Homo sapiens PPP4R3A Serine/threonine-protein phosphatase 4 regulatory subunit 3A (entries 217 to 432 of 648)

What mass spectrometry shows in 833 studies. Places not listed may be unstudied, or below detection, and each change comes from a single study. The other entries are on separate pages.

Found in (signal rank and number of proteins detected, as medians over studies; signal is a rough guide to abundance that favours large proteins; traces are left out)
* HFFF-TERT fibroblasts (Homo sapiens with Vaccinia virus) — rank 2400 of 6900 (2 studies, 2100 to 2700)
* T-REx-293 cells — rank 2500 of 7100 (2 studies, 1700 to 3200)
* lentoid bodies — rank 2700 of 8700 (1 study)
* acute myeloid leukemia cells — rank 1900 of 4300 (1 study)
* cortical plate — rank 1500 of 2600 (1 study)
* H460 cells — rank 2000 of 4800 (2 studies, 1800 to 2300)
* enteroids — rank 2400 of 6300 (1 study)
* KARPAS-45 cells — rank 1700 of 3400 (1 study)
* pancreatic duct-like organoids — rank 1900 of 4200 (1 study)
* NCI-H292 cells — rank 2300 of 6000 (1 study)
* SNU-423 cells — rank 2400 of 6600 (1 study)
* urothelial tumor cells — rank 1800 of 3700 (1 study)
* OCI-AML5 cells — rank 2300 of 5900 (1 study)
* OKF6/TERT1 cells — rank 1900 of 4100 (1 study)
* SK-N-BE(2) cells — rank 2400 of 6600 (2 studies, 2000 to 2800)
* PSN1 cells — rank 2800 of 8900 (1 study)
* PL-21 cells — rank 2300 of 5700 (1 study)
* SD-1 cells — rank 2300 of 5700 (1 study)
* LS1034 cells — rank 2700 of 7900 (1 study)
* MRC-5 cells (Homo sapiens with Simian adenovirus Y25 with Severe acute respiratory syndrome coronavirus 2) — rank 2300 of 5900 (1 study)
* fibroblasts (Homo sapiens with Murine respirovirus) — rank 2600 of 7300 (1 study)
* transplanted colon organoids — rank 2100 of 4700 (1 study)
* HFFF-TERT fibroblasts (Homo sapiens with Human betaherpesvirus 5) — rank 2500 of 7000 (2 studies, 2200 to 2900)
* ML-2 cells — rank 2300 of 5800 (1 study)
* placenta barrier model — rank 2600 of 7000 (1 study)
* SCC13 cells — rank 2000 of 4400 (1 study)
* U2OS cells — rank 2500 of 6700 (11 studies, middle half 2200 to 3000)
* U937 cells — rank 2300 of 5800 (5 studies, 1800 to 2500)
* MCF7-TR cells — rank 1700 of 3100 (1 study)
* PEER cells — rank 1800 of 3400 (1 study)
* liver sinusoidal endothelial cells — rank 2500 of 6800 (1 study)
* Calu-3 cells (Homo sapiens with Severe acute respiratory syndrome coronavirus 2) — rank 2700 of 7400 (4 studies, 1300 to 4000)
* cervical squamous cell carcinoma cells — rank 2500 of 6300 (1 study)
* SCC61 cells — rank 1800 of 3300 (1 study)
* bone marrow mesenchymal stem cells — rank 2600 of 7100 (1 study)
* cancer-associated fibroblasts — rank 2500 of 6700 (2 studies, 2100 to 3000)
* iPSC-derived macrophages — rank 2300 of 5300 (1 study)
* HCCLM3 cells — rank 2400 of 5800 (1 study)
* CD8+ CAR-T cells — rank 2500 of 6400 (1 study)
* SNU-387 cells — rank 2500 of 6300 (2 studies, 320 to 4600)
* SK-MEL-147 cells — rank 2800 of 8000 (1 study)
* iPSC-derived dopaminergic neurons — rank 2900 of 8800 (1 study)
* chronic lymphocytic leukemia cells — rank 1900 of 3800 (3 studies, 1500 to 2200)
* medulloblastoma — rank 2800 of 7700 (2 studies, 2400 to 3100)
* dentate gyrus — rank 2200 of 4900 (1 study)
* telencephalic organoids — rank 2400 of 5900 (1 study)
* RD cells — rank 2800 of 7700 (2 studies, 2600 to 3000)
* urothelial tumoroids — rank 1900 of 3800 (1 study)
* SW48 cells — rank 1800 of 3400 (1 study)
* hTERT RPE-1 cells — rank 2800 of 7800 (2 studies, 2000 to 3600)
* renal proximal tubular epithelial cells — rank 2700 of 7500 (1 study)
* NCI-H838 cells — rank 1800 of 3100 (1 study)
* colon organoids — rank 2300 of 5400 (2 studies, 1900 to 2800)
* DLD-1 cells — rank 2200 of 4600 (7 studies, 1400 to 2800)
* H1792 cells — rank 1700 of 2900 (1 study)
* organotypic epidermis — rank 2600 of 6700 (1 study)
* SUM159PT cells — rank 2400 of 5600 (5 studies, 1300 to 2900)
* ChiPS4 cells — rank 2000 of 3900 (1 study)
* 293T cells (Homo sapiens with Severe acute respiratory syndrome coronavirus 2) — rank 2800 of 7600 (1 study)
* K562 cells — rank 2500 of 6200 (19 studies, middle half 2000 to 3200)
* A431/CCKBR cells — rank 1900 of 3500 (1 study)
* IGROV1 cells — rank 2300 of 5200 (1 study)
* NIH:OVCAR-3 cells — rank 2200 of 4900 (1 study)
* HSB-2 cells — rank 1800 of 3300 (1 study)
* 293T cells — rank 2800 of 7600 (1 study)
* MO3.13 cells — rank 1800 of 3200 (1 study)
* Kasumi-1 cells — rank 2100 of 4500 (3 studies, 940 to 2400)
* neurons — rank 2400 of 5800 (1 study)
* BT40 cells — rank 2200 of 4600 (1 study)
* SCC-25 cells — rank 1800 of 3300 (1 study)
* BLM cells — rank 2800 of 7700 (1 study)
* Caco-2 cells (Homo sapiens with Severe acute respiratory syndrome coronavirus 2) — rank 2300 of 5100 (4 studies, 2000 to 2600)
* CCRF-CEM cells — rank 2000 of 3600 (1 study)
* HEL cells — rank 2400 of 5500 (1 study)
* HT-29 cells — rank 3000 of 8300 (4 studies, 2600 to 3400)
* valve interstitial cells — rank 2800 of 7600 (1 study)
* OCI-AML2 cells — rank 2300 of 5200 (2 studies, 2200 to 2500)
* urothelial cells — rank 2800 of 7500 (1 study)
* Capan-2 cells — rank 2300 of 4900 (1 study)
* melanoma — rank 2800 of 7300 (3 studies, 2100 to 4100)
* PLB-985 cells — rank 2500 of 5900 (1 study)
* urothelial cells (Homo sapiens with BK polyomavirus) — rank 2800 of 7500 (1 study)
* MOLT-16 cells — rank 1900 of 3400 (1 study)
* AGS cells — rank 2400 of 5300 (3 studies, 2200 to 2800)
* BJ-5ta cells — rank 2600 of 6400 (1 study)
* BxPC-3 cells — rank 1900 of 3400 (2 studies)
* patient-derived tumoroids — rank 2700 of 6600 (1 study)
* MRC-5 cells — rank 2300 of 4700 (2 studies, 2200 to 2300)
* 451Lu cells — rank 2100 of 4000 (1 study)
* LX-2 cells — rank 2800 of 7300 (2 studies, 1600 to 4000)
* DAOY cells — rank 2500 of 5900 (2 studies, 2400 to 2700)
* P12-ICHIKAWA cells — rank 1900 of 3300 (1 study)
* U1 cells (Homo sapiens with Human immunodeficiency virus 1) — rank 2600 of 6400 (1 study)
* ovarian tumor — rank 2800 of 7300 (3 studies, 2600 to 3000)
* EBC-1 cells — rank 2800 of 7100 (1 study)
* nasal epithelium ALI culture — rank 2200 of 4300 (1 study)
* nasal epithelium ALI culture (Homo sapiens with Severe acute respiratory syndrome coronavirus 2) — rank 2200 of 4300 (1 study)
* Hep3B2.1-7 cells — rank 2700 of 6600 (1 study)
* ME-1 cells — rank 2500 of 5800 (1 study)
* renal proximal tubular epithelial cells (Homo sapiens with BK polyomavirus) — rank 2900 of 7500 (1 study)
* patient-derived glioblastoma cells — rank 2100 of 4100 (1 study)
* NCI-H2030 cells — rank 2500 of 5600 (2 studies, 2400 to 2600)
* monocyte-derived mature dendritic cells — rank 2100 of 3900 (1 study)
* iPSC-derived podocytes — rank 1900 of 3400 (1 study)
* HSMM-C3 cells — rank 2100 of 4100 (1 study)
* OE33 cells — rank 2500 of 5500 (1 study)
* A431 cells — rank 3000 of 7900 (3 studies, 2100 to 3100)
* T24 cells — rank 2900 of 7700 (2 studies, 2400 to 3400)
* H1975 cells — rank 1800 of 3000 (1 study)
* MCF10A cells — rank 2800 of 7200 (5 studies, 1600 to 3000)
* double-positive cells — rank 2600 of 5800 (1 study)
* A-498 cells — rank 2900 of 7400 (1 study)
* AML cells — rank 2600 of 5800 (4 studies, 850 to 2800)
* cortical organoids — rank 2300 of 4900 (4 studies, 810 to 3200)
* iPSC-derived cardiomyocyte differentiation culture — rank 2200 of 4400 (1 study)
* A375 cells — rank 2600 of 6000 (12 studies, middle half 2500 to 3000)
* THP-1 cells (Homo sapiens with Semliki Forest virus) — rank 2400 of 4900 (1 study)
* HD-MB03 cells — rank 2200 of 4300 (2 studies, 2000 to 2500)
* pancreatic neuroendocrine neoplasm — rank 2900 of 7000 (1 study)
* OVCAR-8 cells — rank 2700 of 6300 (2 studies, 2500 to 3000)
* pancreatic tumor — rank 3100 of 8200 (2 studies)
* cardiac organoids — rank 2800 of 6600 (1 study)
* medulloblastoma tumor — rank 3100 of 8300 (1 study)
* Huh7 cells — rank 3000 of 7400 (9 studies, middle half 2600 to 3800)
* NBL-S cells — rank 2200 of 3900 (1 study)
* U-87 MG cells — rank 3100 of 7900 (2 studies, 2600 to 3500)
* stem cell-derived islets — rank 2400 of 4700 (1 study)
* A375R cells — rank 2600 of 5600 (1 study)
* BE(2)-C cells — rank 2600 of 5400 (2 studies, 2000 to 3100)
* iPSC-derived neurons — rank 2800 of 6800 (6 studies, 1600 to 3700)
* 22Rv1 cells — rank 2600 of 5600 (6 studies, 2200 to 2900)
* LS174T cells — rank 2400 of 4700 (2 studies, 2200 to 2600)
* mobilized peripheral blood CD34+ cells — rank 3200 of 8300 (1 study)
* N/TERT keratinocytes — rank 2400 of 4700 (1 study)
* neural stem cell spheroids — rank 1800 of 2600 (1 study)
* PNT1A cells — rank 2500 of 5300 (1 study)
* CD3+ T cells — rank 1900 of 3100 (1 study)
* T cells — rank 2300 of 4400 (5 studies, 1700 to 2900)
* SKM-1 cells — rank 2700 of 6000 (1 study)
* HFF-1 cells — rank 3000 of 7200 (2 studies)
* Caco-2 cells — rank 2500 of 5200 (5 studies, 2200 to 2900)
* ARPE-19 cells — rank 2900 of 6600 (2 studies, 2500 to 3200)
* olfactory neuroepithelial cells — rank 1900 of 2900 (1 study)
* 1BR3-hTERT cells — rank 3100 of 7400 (1 study)
* leukemic stem/progenitor cells — rank 3100 of 7800 (1 study)
* CD4+ CAR-T cells — rank 2500 of 5100 (1 study)
* kidney tubulointerstitium — rank 3000 of 6800 (1 study)
* astrocytes (Homo sapiens with Human immunodeficiency virus 1 with Severe acute respiratory syndrome coronavirus 2) — rank 2700 of 5600 (1 study)
* DKFZ-BT66 cells — rank 2700 of 5700 (1 study)
* SK-MEL-28 cells — rank 3000 of 7000 (2 studies, 2200 to 3800)
* OCI-AML3 cells — rank 2400 of 4300 (3 studies, 1500 to 2400)
* AMO-1 cells — rank 2600 of 5300 (1 study)
* HepG2 cells — rank 2900 of 6400 (18 studies, middle half 2600 to 3400)
* DKFZ-BT40 cells — rank 2700 of 5600 (1 study)
* colorectal cancer organoids — rank 2900 of 6300 (2 studies, 2100 to 3600)
* endometrium — rank 2300 of 4000 (1 study)
* THP-1 macrophages — rank 2700 of 5500 (7 studies, 1300 to 3700)
* iPSC-derived endothelial cells — rank 3000 of 6700 (1 study)
* astrocytes — rank 2700 of 5600 (1 study)
* CD8+ T cells — rank 2000 of 2900 (1 study)
* LPS141 cells — rank 3000 of 6600 (1 study)
* kidney cortex — rank 2900 of 6200 (1 study)
* differentiated neural progenitor cells — rank 2800 of 5900 (1 study)
* SK-OV-3 cells — rank 2600 of 4800 (3 studies, 1800 to 2700)
* HMC3 cells — rank 3300 of 8100 (2 studies, 1700 to 4900)
* kidney organoids — rank 2300 of 3800 (2 studies, 1600 to 2900)
* pluripotent stem cell-derived neurons — rank 2300 of 4100 (1 study)
* HSC-6 cells — rank 2100 of 3200 (1 study)
* PC-3 cells — rank 3000 of 6400 (7 studies, 1200 to 3500)
* astrocytes (Homo sapiens with Severe acute respiratory syndrome coronavirus 2) — rank 2800 of 5600 (1 study)
* skin tumor — rank 3000 of 6500 (1 study)
* kidney — rank 2600 of 4800 (2 studies, 1500 to 3600)
* MM.1S cells — rank 2800 of 5900 (7 studies, 2400 to 3200)
* ALL-SIL cells — rank 2100 of 3300 (1 study)
* HPNE cells — rank 2600 of 4900 (1 study)
* SK-MEL-2 cells — rank 3000 of 6600 (1 study)
* HUVEC — rank 3000 of 6500 (5 studies, 2800 to 4500)
* head and neck squamous cell carcinoma tumor — rank 3600 of 9200 (1 study)
* BeWo b30 cells — rank 2400 of 4000 (1 study)
* iPSC-derived cortical neurons — rank 2800 of 5500 (2 studies, 2500 to 3100)
* glioma stem cells — rank 3100 of 7000 (3 studies, 2100 to 3300)
* OMM2.5 cells — rank 2200 of 3400 (1 study)
* OE19 cells — rank 2200 of 3200 (1 study)
* keratinocytes — rank 2500 of 4200 (1 study)
* RERF-LC-KJ cells — rank 2200 of 3300 (1 study)
* OMM2.3 cells — rank 2200 of 3300 (1 study)
* colorectal tumor — rank 3400 of 8000 (2 studies, 2800 to 4100)
* Huh7 cells (Homo sapiens with SARS coronavirus) — rank 3100 of 6500 (1 study)
* 1321N1 cells — rank 4000 of 11000 (1 study)
* LNCaP AI cells — rank 3200 of 6700 (1 study)
* choroid plexus organoids — rank 3100 of 6300 (1 study)
* Calu-3 cells — rank 3300 of 7400 (2 studies, 2600 to 4000)
* low-density neutrophils — rank 2200 of 3200 (1 study)
* HUVEC-CS cells — rank 3000 of 5900 (1 study)
* LNCaP cells — rank 3100 of 6300 (4 studies, 1500 to 3200)
* Huh7 cells (Homo sapiens with Severe acute respiratory syndrome coronavirus 2) — rank 3400 of 7600 (1 study)
* GAMG cells — rank 3300 of 7400 (1 study)
* HFF-1 cells (Homo sapiens with Human betaherpesvirus 5) — rank 2800 of 5100 (1 study)
* liver — rank 2800 of 5200 (4 studies, 2500 to 3200)
* Hs 578T cells — rank 2900 of 5600 (2 studies, 1900 to 3900)
* Expi293F cells — rank 2300 of 3400 (1 study)
* Burkitt lymphoma tumor — rank 2700 of 4900 (1 study)
* skin — rank 2300 of 3400 (3 studies, 1800 to 3300)
* endothelial colony forming cells — rank 3600 of 8300 (1 study)
* iPSC-derived cardiomyocytes — rank 3100 of 6100 (6 studies, 1400 to 3900)
* lung tumor — rank 3200 of 6600 (3 studies, 3200 to 3600)
* HEK293A cells — rank 2600 of 4400 (1 study)
* pancreas — rank 3100 of 6300 (2 studies, 2800 to 3500)
* pancreatic cancer cells — rank 3300 of 7000 (2 studies, 2800 to 3900)
* induced regulatory T cells — rank 2300 of 3500 (1 study)
* 143B cells — rank 2700 of 4500 (1 study)
* HMEC-1 cells — rank 2300 of 3300 (1 study)
* IMR-90 cells — rank 3500 of 7500 (1 study)
* hepatocytes — rank 2900 of 5200 (2 studies, 2500 to 3300)
* HFFF-TERT fibroblasts (Homo sapiens with human cytomegalovirus) — rank 3100 of 5800 (1 study)
* pancreatic stellate cells — rank 2600 of 4200 (1 study)